# Saccharomyces cerevisiae Homoserine O-acetyltransferase (MET2)

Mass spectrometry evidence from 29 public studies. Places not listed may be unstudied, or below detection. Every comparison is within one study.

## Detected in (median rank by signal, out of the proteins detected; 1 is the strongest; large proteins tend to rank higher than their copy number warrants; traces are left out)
- cultured cells; no. 1500 of 3600 (22 studies, middle half 1100 to 2000)

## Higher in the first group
- whole-cell lysates of W303 yeast expressing V5-Pdr3 | PSD1 overexpression import stress vs no stress | 1.6-fold (n=3)

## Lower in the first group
- exponentially growing Saccharomyces cerevisiae W303 cells in YEPD medium at 25 °C | ubc4 deletion vs wild type | 1.4-fold (n=3)
- Saccharomyces cerevisiae BY4741 cells | 2 h glycerol at 37°C vs glucose, wild type | 1.6-fold (n=4)
- Saccharomyces cerevisiae W303-derived yeast cells | atg13 deletion vs wild type, both under nitrogen starvation | 1.5-fold (n=3)
- Saccharomyces cerevisiae W303-derived yeast cells | atg13 pho81 double deletion vs wild type, both under nitrogen starvation | 1.7-fold (n=3)
- whole cells of Saccharomyces cerevisiae strain BY4741 | oleate vs glucose as carbon source | 30-fold (n=4)

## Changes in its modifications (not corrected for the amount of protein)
- S253 phosphorylation (P08465): Saccharomyces cerevisiae wild-type cells grown in synthetic dextrose complete medium | nitrogen starvation vs exponential growth, wild type | 2.3-fold higher (n=6)
- S255 phosphorylation (P08465): Saccharomyces cerevisiae wild-type cells grown in synthetic dextrose complete medium | nitrogen starvation vs exponential growth, wild type | 4.2-fold higher (n=6)
- S255 phosphorylation (P08465): Saccharomyces cerevisiae BY4741 cells | starvation vs exponential growth | 16-fold higher (n=2)
- S271 phosphorylation (P08465): Saccharomyces cerevisiae BY4741 cells | starvation vs exponential growth | 28-fold higher (n=2)
- S274 phosphorylation (P08465): Saccharomyces cerevisiae cells grown in SD medium | 8 days of starvation vs exponential growth, both untreated | quantified only in day 8 untreated (n=3)
- S274 phosphorylation (P08465): Saccharomyces cerevisiae BY4741 cells | starvation vs exponential growth | 37-fold higher (n=2)
- S277 phosphorylation (P08465): Saccharomyces cerevisiae BY4741 cells | starvation vs exponential growth | 32-fold higher (n=2)